Title: Isoamyl acetate-hydrolyzing esterase 1 homolog (IAH1), Gallus gallus

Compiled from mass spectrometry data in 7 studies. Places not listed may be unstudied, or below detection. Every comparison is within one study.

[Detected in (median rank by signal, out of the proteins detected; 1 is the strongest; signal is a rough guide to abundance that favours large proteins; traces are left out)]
  breast muscle — no. 510 of 1300 (1 study)
  brain — no. 1700 of 6300 (1 study)
  chondrogenic micromass culture — no. 1700 of 5900 (1 study)
  liver — no. 1800 of 5300 (1 study)
  DT40 cells — no. 1600 of 4100 (1 study)
  midbrain — no. 2100 of 5800 (1 study)
  bursa of Fabricius (Gallus gallus with Reticuloendotheliosis virus) — no. 3200 of 5600 (1 study)